== PE O-15:1_20:4 ==

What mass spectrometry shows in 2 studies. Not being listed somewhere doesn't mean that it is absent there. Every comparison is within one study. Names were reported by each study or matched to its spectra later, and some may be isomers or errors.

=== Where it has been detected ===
- blood (Homo sapiens); 1 study
- ear skin (Mus musculus); 1 study
- kidney (Mus musculus); 1 study

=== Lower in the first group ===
- ear skin of 8-10 week old male C57BL/6J mice; Fads2 knockout vs wild type: 2.3× (n=3)